**Sus scrofa PSMC4 26S proteasome regulatory subunit 6B**

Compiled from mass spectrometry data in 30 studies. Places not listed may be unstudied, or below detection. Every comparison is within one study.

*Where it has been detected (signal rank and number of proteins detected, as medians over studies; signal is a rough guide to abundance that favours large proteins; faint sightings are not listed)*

endometrium: #280 of 5100 (1 study)
granulosa cells: #260 of 3100 (1 study)
IPEC-J2 cells: #320 of 2000 (1 study)
anterior pituitary cells: #610 of 6400 (1 study)
pancreatic ductal organoids: #770 of 8300 (1 study)
cerebral cortex: #590 of 4600 (1 study)
vocal fold: #370 of 1600 (1 study)
airway leukocytes: #480 of 2400 (1 study)
caudate nucleus: #720 of 5100 (1 study)
IPEC-J2 cells (Sus scrofa with Salmonella enterica): #470 of 2100 (1 study)
lung: #640 of 2800 (2 studies, 240 to 1000)
pancreas: #1000 of 6500 (2 studies, 960 to 1100)
lung lower lobe: #720 of 3200 (1 study)
oocytes: #530 of 1700 (1 study)
cecum: #770 of 3500 (1 study)
lung upper lobe: #720 of 2900 (1 study)
longissimus dorsi muscle: #1100 of 5100 (1 study)
liver: #940 of 3700 (2 studies, 860 to 1000)
kidney: #910 of 3300 (1 study)
jejunum: #960 of 3500 (1 study)
pituitary gland: #1400 of 6400 (1 study)
proximal colon: #1000 of 3500 (1 study)
small intestine submucosa: #670 of 1300 (1 study)
sperm: #730 of 1500 (2 studies, 600 to 860)
breast: #920 of 2200 (1 study)
heart left ventricle: #980 of 2400 (2 studies, 720 to 1200)
sperm: #820 of 1700 (1 study)
duodenum: #1200 of 3500 (1 study)
heart: #1000 of 2400 (1 study)
skeletal muscle: #1200 of 3000 (1 study)
lung: #1500 of 4200 (2 studies, 620 to 2300)
distal colon: #1300 of 3200 (1 study)
artery: #1100 of 2100 (1 study)
stomach pylorus: #1400 of 3000 (1 study)
ileum: #1800 of 3300 (1 study)

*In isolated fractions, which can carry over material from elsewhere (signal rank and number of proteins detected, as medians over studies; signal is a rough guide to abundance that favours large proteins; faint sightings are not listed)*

liver, microsomes: #360 of 1600 (1 study)

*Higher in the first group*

6 months vs 0 months old, small-body Lijiang pigs [longissimus dorsi muscle of small-body Lijiang pigs]: 1.5-fold (n=3)